Title: Pseudomonas putida Uncharacterized protein (PP_5463)

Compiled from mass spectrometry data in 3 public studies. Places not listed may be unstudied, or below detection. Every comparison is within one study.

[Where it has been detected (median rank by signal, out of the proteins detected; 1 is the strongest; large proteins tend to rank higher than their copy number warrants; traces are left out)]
cultured cells [rank 1600 of 2600 (2 studies, 1500 to 1800)]

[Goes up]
0.5 uM PQQ vs DMSO, start-phase culture [Pseudomonas putida KT2440 cells]: 2× (n=4)
50 uM PQQ vs DMSO, start-phase culture [Pseudomonas putida KT2440 cells]: 2.1× (n=4)

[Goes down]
acetate vs glucose as sole carbon source [rhamnolipid-producing Pseudomonas putida JAG1 (KT2440 derivative) cells grown in M9 mineral medium]: 1.6× (n=5)